Bos taurus VPS26B VPS26, retromer complex component B

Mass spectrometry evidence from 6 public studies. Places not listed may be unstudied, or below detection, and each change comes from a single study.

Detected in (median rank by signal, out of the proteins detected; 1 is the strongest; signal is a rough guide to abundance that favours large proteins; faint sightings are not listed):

  arcuate nucleus  #2000 of 4300 (1 study)
  anterior pituitary  #1900 of 3800 (1 study)
  kidney  #2200 of 5200 (1 study)
  submandibular gland  #2100 of 3100 (1 study)
  testis  #2600 of 4400 (1 study)

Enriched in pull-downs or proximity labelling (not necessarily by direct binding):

  immunoprecipitates from bovine testis; anti-alpha4s pull-down vs OX8 control antibody pull-down: 3.6-fold (n=4)